**Rattus norvegicus Low-density lipoprotein receptor-related protein 11 (Lrp11)**

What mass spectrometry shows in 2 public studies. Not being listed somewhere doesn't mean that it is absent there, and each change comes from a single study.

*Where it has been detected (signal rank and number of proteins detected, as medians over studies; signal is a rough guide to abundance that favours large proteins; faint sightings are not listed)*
spinal cord [rank 1900 of 7100 (1 study)]
INS-1E cells [rank 5700 of 10000 (1 study)]

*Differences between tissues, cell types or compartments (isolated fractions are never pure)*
Rattus norvegicus INS-1E cells; cytoplasm vs total lysate: 6.8x lower (n=3)
Rattus norvegicus INS-1E cells; membrane fraction vs total lysate: 1.7x higher (n=3)